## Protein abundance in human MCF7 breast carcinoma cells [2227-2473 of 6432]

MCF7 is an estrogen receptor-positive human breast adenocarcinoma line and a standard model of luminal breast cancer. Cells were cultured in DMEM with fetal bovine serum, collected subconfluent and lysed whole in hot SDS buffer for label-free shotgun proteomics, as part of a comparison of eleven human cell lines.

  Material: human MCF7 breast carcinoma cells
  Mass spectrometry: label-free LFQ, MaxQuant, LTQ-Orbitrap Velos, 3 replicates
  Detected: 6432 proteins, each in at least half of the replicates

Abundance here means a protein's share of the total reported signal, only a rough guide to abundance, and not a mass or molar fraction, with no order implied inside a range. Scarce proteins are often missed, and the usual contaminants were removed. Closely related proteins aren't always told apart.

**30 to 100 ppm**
{"Gene": "ABRAXAS2", "Protein name": "BRISC complex subunit Abraxas 2"}
{"Gene": "ACAA1", "Protein name": "3-ketoacyl-CoA thiolase, peroxisomal"}
{"Gene": "ACO1", "Protein name": "Cytoplasmic aconitate hydratase"}
{"Gene": "ADCK1", "Protein name": "AarF domain-containing protein kinase 1"}
{"Gene": "ADSS2", "Protein name": "Adenylosuccinate synthetase isozyme 2"}
{"Gene": "AK4", "Protein name": "Adenylate kinase 4, mitochondrial"}
{"Gene": "ALKBH5", "Protein name": "RNA demethylase ALKBH5"}
{"Gene": "ANAPC5", "Protein name": "Anaphase-promoting complex subunit 5"}
{"Gene": "ANKHD1", "Protein name": "Ankyrin repeat and KH domain-containing protein 1"}
{"Gene": "ANO10", "Protein name": "Anoctamin-10"}
{"Gene": "APOO", "Protein name": "MICOS complex subunit MIC26"}
{"Gene": "APP", "Protein name": "Amyloid-beta precursor protein"}
{"Gene": "ARAP2", "Protein name": "Arf-GAP with Rho-GAP domain, ANK repeat and PH domain-containing protein 2"}
{"Gene": "ARHGEF16", "Protein name": "Rho guanine nucleotide exchange factor 16"}
{"Gene": "ARMC6", "Protein name": "Armadillo repeat-containing protein 6"}
{"Gene": "ASPH", "Protein name": "Aspartyl/asparaginyl beta-hydroxylase"}
{"Gene": "ATG7", "Protein name": "Ubiquitin-like modifier-activating enzyme ATG7"}
{"Gene": "ATP6V1H", "Protein name": "V-type proton ATPase subunit H"}
{"Gene": "AURKA", "Protein name": "Aurora kinase A"}
{"Gene": "AURKB", "Protein name": "Aurora kinase B"}
{"Gene": "B4E238", "Protein name": "cDNA FLJ59606, highly similar to Protein regulator of cytokinesis 1"}
{"Gene": "B7Z6D1", "Protein name": "cDNA FLJ57430, highly similar to DNA-directed RNA polymerase II 33 kDa polypeptide (EC 2.7.7.6)"}
{"Gene": "BABAM2", "Protein name": "BRISC and BRCA1-A complex member 2"}
{"Gene": "BRD4", "Protein name": "Bromodomain-containing protein 4"}
{"Gene": "BUD23", "Protein name": "18S rRNA (guanine-N(7))-methyltransferase"}
{"Gene": "C7orf28A", "Protein name": "UPF0550 protein C7orf28"}
{"Gene": "CAMSAP1", "Protein name": "Calmodulin-regulated spectrin-associated protein 1"}
{"Gene": "CANT1", "Protein name": "Soluble calcium-activated nucleotidase 1"}
{"Gene": "CBR3", "Protein name": "Carbonyl reductase [NADPH] 3"}
{"Gene": "CC2D1A", "Protein name": "Coiled-coil and C2 domain-containing protein 1A"}
{"Gene": "CCDC22", "Protein name": "Coiled-coil domain-containing protein 22"}
{"Gene": "CDC42", "Protein name": "Cell division control protein 42 homolog"}
{"Gene": "CDK5", "Protein name": "Cyclin-dependent kinase 5"}
{"Gene": "CDR2L", "Protein name": "Cerebellar degeneration-related protein 2-like"}
{"Gene": "CGGBP1", "Protein name": "CGG triplet repeat-binding protein 1"}
{"Gene": "CHD1L", "Protein name": "Chromodomain-helicase-DNA-binding protein 1-like"}
{"Gene": "CHD8", "Protein name": "Chromodomain-helicase-DNA-binding protein 8"}
{"Gene": "CHEK2", "Protein name": "Serine/threonine-protein kinase Chk2"}
{"Gene": "CHMP4B", "Protein name": "Charged multivesicular body protein 4b"}
{"Gene": "CHTF18", "Protein name": "Chromosome transmission fidelity protein 18 homolog"}
{"Gene": "CLASP1", "Protein name": "CLIP-associating protein 1"}
{"Gene": "CLPTM1L", "Protein name": "Lipid scramblase CLPTM1L"}
{"Gene": "CNP", "Protein name": "2',3'-cyclic-nucleotide 3'-phosphodiesterase"}
{"Gene": "COG4", "Protein name": "Conserved oligomeric Golgi complex subunit 4"}
{"Gene": "COIL", "Protein name": "Coilin"}
{"Gene": "COLGALT1", "Protein name": "Procollagen galactosyltransferase 1"}
{"Gene": "COPG2", "Protein name": "Coatomer subunit gamma-2"}
{"Gene": "COX16", "Protein name": "Cytochrome c oxidase assembly protein COX16 homolog, mitochondrial"}
{"Gene": "COX20", "Protein name": "Cytochrome c oxidase assembly protein COX20, mitochondrial"}
{"Gene": "CPSF4", "Protein name": "Cleavage and polyadenylation specificity factor subunit 4"}
{"Gene": "CSNK1D", "Protein name": "Casein kinase I isoform delta"}
{"Gene": "CSTB", "Protein name": "Cystatin-B"}
{"Gene": "CTNNBL1", "Protein name": "Beta-catenin-like protein 1"}
{"Gene": "CUL5", "Protein name": "Cullin-5"}
{"Gene": "CUTA", "Protein name": "Protein CutA"}
{"Gene": "CYB5R1", "Protein name": "NADH-cytochrome b5 reductase 1"}
{"Gene": "CYP51A1", "Protein name": "Lanosterol 14-alpha demethylase"}
{"Gene": "DAZAP1", "Protein name": "DAZ-associated protein 1"}
{"Gene": "DDX20", "Protein name": "Probable ATP-dependent RNA helicase DDX20"}
{"Gene": "DHRS4", "Protein name": "Dehydrogenase/reductase SDR family member 4"}
{"Gene": "DIAPH2", "Protein name": "Protein diaphanous homolog 2"}
{"Gene": "DLGAP5", "Protein name": "Disks large-associated protein 5"}
{"Gene": "DNASE2", "Protein name": "Deoxyribonuclease-2-alpha"}
{"Gene": "DPY30", "Protein name": "Protein dpy-30 homolog"}
{"Gene": "DYNC1LI1", "Protein name": "Cytoplasmic dynein 1 light intermediate chain 1"}
{"Gene": "DYNLT3", "Protein name": "Dynein light chain Tctex-type 3"}
{"Gene": "EARS2", "Protein name": "Nondiscriminating glutamyl-tRNA synthetase EARS2, mitochondrial"}
{"Gene": "EFHD2", "Protein name": "EF-hand domain-containing protein D2"}
{"Gene": "EIF2B4", "Protein name": "Translation initiation factor eIF2B subunit delta"}
{"Gene": "EMG1", "Protein name": "Ribosomal RNA small subunit methyltransferase NEP1"}
{"Gene": "EPHA2", "Protein name": "Ephrin type-A receptor 2"}
{"Gene": "EPM2AIP1", "Protein name": "EPM2A-interacting protein 1"}
{"Gene": "ERC1", "Protein name": "ELKS/Rab6-interacting/CAST family member 1"}
{"Gene": "ERCC3", "Protein name": "General transcription and DNA repair factor IIH helicase/translocase subunit XPB"}
{"Gene": "ERGIC2", "Protein name": "Endoplasmic reticulum-Golgi intermediate compartment protein 2"}
{"Gene": "EXOC1", "Protein name": "Exocyst complex component 1"}
{"Gene": "EXOSC7", "Protein name": "Exosome complex component RRP42"}
{"Gene": "FAM114A2", "Protein name": "Protein FAM114A2"}
{"Gene": "FANCD2", "Protein name": "Fanconi anemia group D2 protein"}
{"Gene": "FKBP1A", "Protein name": "Peptidyl-prolyl cis-trans isomerase FKBP1A"}
{"Gene": "GLYR1", "Protein name": "Cytokine-like nuclear factor N-PAC"}
{"Gene": "GNA11", "Protein name": "Guanine nucleotide-binding protein subunit alpha-11"}
{"Gene": "GOLGA2", "Protein name": "Golgin subfamily A member 2"}
{"Gene": "GOLGA5", "Protein name": "Golgin subfamily A member 5"}
{"Gene": "GORASP2", "Protein name": "Golgi reassembly-stacking protein 2"}
{"Gene": "GPRC5A", "Protein name": "Retinoic acid-induced protein 3"}
{"Gene": "GPX8", "Protein name": "Probable glutathione peroxidase 8"}
{"Gene": "GRK2", "Protein name": "Beta-adrenergic receptor kinase 1"}
{"Gene": "GSK3B", "Protein name": "Glycogen synthase kinase-3 beta"}
{"Gene": "GSTM3", "Protein name": "Glutathione S-transferase Mu 3"}
{"Gene": "GUSB", "Protein name": "Beta-glucuronidase"}
{"Gene": "HAX1", "Protein name": "HCLS1-associated protein X-1"}
{"Gene": "HGS", "Protein name": "Hepatocyte growth factor-regulated tyrosine kinase substrate"}
{"Gene": "HIBADH", "Protein name": "3-hydroxyisobutyrate dehydrogenase, mitochondrial"}
{"Gene": "HINT2", "Protein name": "Adenosine 5'-monophosphoramidase HINT2"}
{"Gene": "HPDL", "Protein name": "4-hydroxyphenylpyruvate dioxygenase-like protein"}
{"Gene": "HSDL2", "Protein name": "Hydroxysteroid dehydrogenase-like protein 2"}
{"Gene": "HSPA12A", "Protein name": "Heat shock 70 kDa protein 12A"}
{"Gene": "INPPL1", "Protein name": "Phosphatidylinositol 3,4,5-trisphosphate 5-phosphatase 2"}
{"Gene": "IRF2BP1", "Protein name": "Interferon regulatory factor 2-binding protein 1"}
{"Gene": "ISG20L2", "Protein name": "Interferon-stimulated 20 kDa exonuclease-like 2"}
{"Gene": "KAT7", "Protein name": "Histone acetyltransferase KAT7"}
{"Gene": "KGD4", "Protein name": "Alpha-ketoglutarate dehydrogenase component 4"}
{"Gene": "KIF22", "Protein name": "Kinesin-like protein KIF22"}
{"Gene": "KLC2", "Protein name": "Kinesin light chain 2"}
{"Gene": "LAMTOR3", "Protein name": "Ragulator complex protein LAMTOR3"}
{"Gene": "LANCL2", "Protein name": "LanC-like protein 2"}
{"Gene": "LCMT1", "Protein name": "Leucine carboxyl methyltransferase 1"}
{"Gene": "LSM14A", "Protein name": "Protein LSM14 homolog A"}
{"Gene": "LUC7L3", "Protein name": "Luc7-like protein 3"}
{"Gene": "MAGED1", "Protein name": "Melanoma-associated antigen D1"}
{"Gene": "MAP2K3", "Protein name": "Dual specificity mitogen-activated protein kinase kinase 3"}
{"Gene": "MAZ", "Protein name": "Myc-associated zinc finger protein"}
{"Gene": "MEAK7", "Protein name": "MTOR-associated protein MEAK7"}
{"Gene": "MED23", "Protein name": "Mediator of RNA polymerase II transcription subunit 23"}
{"Gene": "MON2", "Protein name": "Protein MON2 homolog"}
{"Gene": "MRPL10", "Protein name": "Large ribosomal subunit protein uL10m"}
{"Gene": "MRPS21", "Protein name": "Small ribosomal subunit protein bS21m"}
{"Gene": "MTPN", "Protein name": "Myotrophin"}
{"Gene": "MUC1", "Protein name": "Mucin-1"}
{"Gene": "MYEF2", "Protein name": "Myelin expression factor 2"}
{"Gene": "NAE1", "Protein name": "NEDD8-activating enzyme E1 regulatory subunit"}
{"Gene": "NAGK", "Protein name": "N-acetyl-D-glucosamine kinase"}
{"Gene": "NAPA", "Protein name": "Alpha-soluble NSF attachment protein"}
{"Gene": "NDRG3", "Protein name": "Protein NDRG3"}
{"Gene": "NDUFB7", "Protein name": "NADH dehydrogenase [ubiquinone] 1 beta subcomplex subunit 7"}
{"Gene": "NEMF", "Protein name": "Ribosome quality control complex subunit NEMF"}
{"Gene": "NPM3", "Protein name": "Nucleoplasmin-3"}
{"Gene": "NTMT1", "Protein name": "N-terminal Xaa-Pro-Lys N-methyltransferase 1"}
{"Gene": "NUP153", "Protein name": "Nuclear pore complex protein Nup153"}
{"Gene": "OCIAD2", "Protein name": "OCIA domain-containing protein 2"}
{"Gene": "OCRL", "Protein name": "Inositol polyphosphate 5-phosphatase OCRL"}
{"Gene": "ORC3", "Protein name": "Origin recognition complex subunit 3"}
{"Gene": "PABPC4", "Protein name": "Polyadenylate-binding protein 4"}
{"Gene": "PACS1", "Protein name": "Phosphofurin acidic cluster sorting protein 1"}
{"Gene": "PAK1IP1", "Protein name": "p21-activated protein kinase-interacting protein 1"}
{"Gene": "PALS2", "Protein name": "Protein PALS2"}
{"Gene": "PBDC1", "Protein name": "Protein PBDC1"}
{"Gene": "PCIF1", "Protein name": "mRNA (2'-O-methyladenosine-N(6)-)-methyltransferase"}
{"Gene": "PDCD10", "Protein name": "Programmed cell death protein 10"}
{"Gene": "PDPR", "Protein name": "Pyruvate dehydrogenase phosphatase regulatory subunit, mitochondrial"}
{"Gene": "PFDN5", "Protein name": "Prefoldin subunit 5"}
{"Gene": "PGM1", "Protein name": "Phosphoglucomutase-1"}
{"Gene": "PHF2", "Protein name": "Lysine-specific demethylase PHF2"}
{"Gene": "PHF5A", "Protein name": "PHD finger-like domain-containing protein 5A"}
{"Gene": "PIGS", "Protein name": "GPI-anchor transamidase component PIGS"}
{"Gene": "PIK3C2A", "Protein name": "Phosphatidylinositol 4-phosphate 3-kinase C2 domain-containing subunit alpha"}
{"Gene": "PIP4K2C", "Protein name": "Phosphatidylinositol 5-phosphate 4-kinase type-2 gamma"}
{"Gene": "POLA2", "Protein name": "DNA polymerase alpha subunit B"}
{"Gene": "POLR3A", "Protein name": "DNA-directed RNA polymerase III subunit RPC1"}
{"Gene": "POMT2", "Protein name": "Protein O-mannosyl-transferase 2"}
{"Gene": "PPIH", "Protein name": "Peptidyl-prolyl cis-trans isomerase H"}
{"Gene": "PPIL4", "Protein name": "Peptidyl-prolyl cis-trans isomerase-like 4"}
{"Gene": "PPP1R8", "Protein name": "Nuclear inhibitor of protein phosphatase 1"}
{"Gene": "PPP1R9A", "Protein name": "Neurabin-1"}
{"Gene": "PPP4R1", "Protein name": "Serine/threonine-protein phosphatase 4 regulatory subunit 1"}
{"Gene": "PPP4R2", "Protein name": "Serine/threonine-protein phosphatase 4 regulatory subunit 2"}
{"Gene": "PRKAG1", "Protein name": "5'-AMP-activated protein kinase subunit gamma-1"}
{"Gene": "PRKRA", "Protein name": "Interferon-inducible double-stranded RNA-dependent protein kinase activator A"}
{"Gene": "PRPSAP1", "Protein name": "Phosphoribosyl pyrophosphate synthase-associated protein 1"}
{"Gene": "PRRC1", "Protein name": "Protein PRRC1"}
{"Gene": "PSPH", "Protein name": "Phosphoserine phosphatase"}
{"Gene": "PTPN2", "Protein name": "Tyrosine-protein phosphatase non-receptor type 2"}
{"Gene": "PTRHD1", "Protein name": "Putative peptidyl-tRNA hydrolase PTRHD1"}
{"Gene": "PUM1", "Protein name": "Pumilio homolog 1"}
{"Gene": "PUM3", "Protein name": "Pumilio homolog 3"}
{"Gene": "RAB11B/RAB11A", "Protein name": "Ras-related protein Rab-11B"}
{"Gene": "RAD51C", "Protein name": "DNA repair protein RAD51 homolog 3"}
{"Gene": "RALB", "Protein name": "Ras-related protein Ral-B"}
{"Gene": "RAP2B", "Protein name": "Ras-related protein Rap-2b"}
{"Gene": "RBM4", "Protein name": "RNA-binding protein 4"}
{"Gene": "RCC1L", "Protein name": "RCC1-like G exchanging factor-like protein"}
{"Gene": "RHBDD2", "Protein name": "Rhomboid domain-containing protein 2"}
{"Gene": "RHOT2", "Protein name": "Mitochondrial Rho GTPase 2"}
{"Gene": "RIPK1", "Protein name": "Receptor-interacting serine/threonine-protein kinase 1"}
{"Gene": "RNF139", "Protein name": "E3 ubiquitin-protein ligase RNF139"}
{"Gene": "RNMT", "Protein name": "mRNA cap guanine-N(7) methyltransferase"}
{"Gene": "RPIA", "Protein name": "Ribose-5-phosphate isomerase"}
{"Gene": "RPL35", "Protein name": "Large ribosomal subunit protein uL29"}
{"Gene": "RPS29", "Protein name": "Small ribosomal subunit protein uS14"}
{"Gene": "RRP9", "Protein name": "U3 small nucleolar RNA-interacting protein 2"}
{"Gene": "RTF1", "Protein name": "RNA polymerase-associated protein RTF1 homolog"}
{"Gene": "SAP18", "Protein name": "Histone deacetylase complex subunit SAP18"}
{"Gene": "SAR1B", "Protein name": "Small COPII coat GTPase SAR1B"}
{"Gene": "SCD", "Protein name": "Stearoyl-CoA desaturase"}
{"Gene": "SCRN1", "Protein name": "Secernin-1"}
{"Gene": "SELENOT", "Protein name": "Thioredoxin reductase-like selenoprotein T"}
{"Gene": "SETX", "Protein name": "Probable helicase senataxin"}
{"Gene": "SH3BGRL", "Protein name": "Adapter SH3BGRL"}
{"Gene": "SH3GL1", "Protein name": "Endophilin-A2"}
{"Gene": "SIL1", "Protein name": "Nucleotide exchange factor SIL1"}
{"Gene": "SIN3B", "Protein name": "Paired amphipathic helix protein Sin3b"}
{"Gene": "SLC27A3", "Protein name": "Long-chain fatty acid transport protein 3"}
{"Gene": "SLC27A4", "Protein name": "Long-chain fatty acid transport protein 4"}
{"Gene": "SLC2A1", "Protein name": "Solute carrier family 2, facilitated glucose transporter member 1"}
{"Gene": "SMG1", "Protein name": "Serine/threonine-protein kinase SMG1"}
{"Gene": "SNX8", "Protein name": "Sorting nexin-8"}
{"Gene": "SOD2", "Protein name": "Superoxide dismutase [Mn], mitochondrial"}
{"Gene": "SRPRA", "Protein name": "Signal recognition particle receptor subunit alpha"}
{"Gene": "SRSF11", "Protein name": "Serine/arginine-rich splicing factor 11"}
{"Gene": "SRSF6", "Protein name": "Serine/arginine-rich splicing factor 6"}
{"Gene": "STAM", "Protein name": "Signal transducing adapter molecule 1"}
{"Gene": "STK10", "Protein name": "Serine/threonine-protein kinase 10"}
{"Gene": "STK38", "Protein name": "Serine/threonine-protein kinase 38"}
{"Gene": "STK39", "Protein name": "STE20/SPS1-related proline-alanine-rich protein kinase"}
{"Gene": "STX4", "Protein name": "Syntaxin-4"}
{"Gene": "SUGP2", "Protein name": "SURP and G-patch domain-containing protein 2"}
{"Gene": "SULT2B1", "Protein name": "Sulfotransferase 2B1"}
{"Gene": "SUMF2", "Protein name": "Inactive C-alpha-formylglycine-generating enzyme 2"}
{"Gene": "TACO1", "Protein name": "Translational activator of cytochrome c oxidase 1"}
{"Gene": "TAF7", "Protein name": "Transcription initiation factor TFIID subunit 7"}
{"Gene": "TBC1D23", "Protein name": "TBC1 domain family member 23"}
{"Gene": "TBK1", "Protein name": "Serine/threonine-protein kinase TBK1"}
{"Gene": "TBL1XR1", "Protein name": "F-box-like/WD repeat-containing protein TBL1XR1"}
{"Gene": "TEX2", "Protein name": "Testis-expressed protein 2"}
{"Gene": "THUMPD3", "Protein name": "tRNA (guanine(6)-N(2))-methyltransferase THUMP3"}
{"Gene": "TIAL1", "Protein name": "Nucleolysin TIAR"}
{"Gene": "TIMM50", "Protein name": "Mitochondrial import inner membrane translocase subunit TIM50"}
{"Gene": "TIMMDC1", "Protein name": "Complex I assembly factor TIMMDC1, mitochondrial"}
{"Gene": "TMEM87B", "Protein name": "Transmembrane protein 87B"}
{"Gene": "TNKS1BP1", "Protein name": "182 kDa tankyrase-1-binding protein"}
{"Gene": "TP53BP1", "Protein name": "TP53-binding protein 1"}
{"Gene": "TP53RK", "Protein name": "EKC/KEOPS complex subunit TP53RK"}
{"Gene": "TRAPPC2L", "Protein name": "Trafficking protein particle complex subunit 2-like protein"}
{"Gene": "TRAPPC3", "Protein name": "Trafficking protein particle complex subunit 3"}
{"Gene": "TRIR", "Protein name": "Telomerase RNA component interacting RNase"}
{"Gene": "TRMT6", "Protein name": "tRNA (adenine(58)-N(1))-methyltransferase non-catalytic subunit TRM6"}
{"Gene": "TSTD1", "Protein name": "Thiosulfate:glutathione sulfurtransferase"}
{"Gene": "TXNRD2", "Protein name": "Thioredoxin reductase 2, mitochondrial"}
{"Gene": "UAP1", "Protein name": "UDP-N-acetylhexosamine pyrophosphorylase"}
{"Gene": "UCHL3", "Protein name": "Ubiquitin carboxyl-terminal hydrolase isozyme L3"}
{"Gene": "UNK", "Protein name": "RING finger protein unkempt homolog"}
{"Gene": "UPF3B", "Protein name": "Regulator of nonsense transcripts 3B"}
{"Gene": "USP47", "Protein name": "Ubiquitin carboxyl-terminal hydrolase 47"}
{"Gene": "USP48", "Protein name": "Ubiquitin carboxyl-terminal hydrolase 48"}
{"Gene": "VAT1", "Protein name": "Synaptic vesicle membrane protein VAT-1 homolog"}
{"Gene": "VAV2", "Protein name": "Guanine nucleotide exchange factor VAV2"}
{"Gene": "WASHC2C", "Protein name": "WASH complex subunit 2C"}
{"Gene": "WASL", "Protein name": "Actin nucleation-promoting factor WASL"}
{"Gene": "WDR82", "Protein name": "WD repeat-containing protein 82"}
{"Gene": "XRN1", "Protein name": "5'-3' exoribonuclease 1"}
{"Gene": "YTHDF2", "Protein name": "YTH domain-containing family protein 2"}
{"Gene": "ZBTB7A", "Protein name": "Zinc finger and BTB domain-containing protein 7A"}
{"Gene": "ZC3HC1", "Protein name": "Zinc finger C3HC-type protein 1"}
{"Gene": "ZFR", "Protein name": "Zinc finger RNA-binding protein"}
{"Gene": "ZNF598", "Protein name": "E3 ubiquitin-protein ligase ZNF598"}
{"Gene": "ZYX", "Protein name": "Zyxin"}